Effect of losing macoilin on the proteins near SUTU-7 in Caenorhabditis elegans, by TurboID proximity labelling

SUTU-7, an ST7 homolog, and macoilin (MACO-1) are endoplasmic reticulum membrane proteins that associate with each other. Endogenous SUTU-7 was tagged with the biotin ligase TurboID, and biotinylated proteins were captured on streptavidin from whole L4 and young adult worms. Pull-downs from a maco-1 mutant were compared with those from worms with normal maco-1. Proteins that drop in the mutant are neighbours of SUTU-7 whose proximity depends on macoilin.

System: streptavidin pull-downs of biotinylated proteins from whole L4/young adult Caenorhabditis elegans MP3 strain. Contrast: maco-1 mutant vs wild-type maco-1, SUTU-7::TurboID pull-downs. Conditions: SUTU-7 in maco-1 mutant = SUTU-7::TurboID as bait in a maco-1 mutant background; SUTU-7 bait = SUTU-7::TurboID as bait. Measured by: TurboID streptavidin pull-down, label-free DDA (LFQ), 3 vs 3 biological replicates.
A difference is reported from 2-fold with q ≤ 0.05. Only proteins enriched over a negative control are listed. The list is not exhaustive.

Of 1965 proteins compared, none was higher and 4 lower in “SUTU-7 in maco-1 mutant” than in “SUTU-7 bait”.

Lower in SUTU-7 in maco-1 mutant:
NOT2_3_5 domain-containing protein (ntl-2): 34x, 2/2 agree, q=0.03; Macoilin (maco-1): 25x, 3/3 agree, q=0.03; NOT2_3_5 domain-containing protein (ntl-3): 13x, 2/2 agree, q=0.03; MPN domain-containing protein (rpn-8): 9.5x, 3/3 agree, q=0.0009.

Besides macoilin itself, the proteins with reduced labelling are two NOT2/3/5-domain CCR4-NOT subunits (ntl-2 and ntl-3) and the proteasome lid subunit rpn-8. This suggests that these proteins reach SUTU-7 through macoilin. The two strains are separate lines and differ in more than the maco-1 mutation.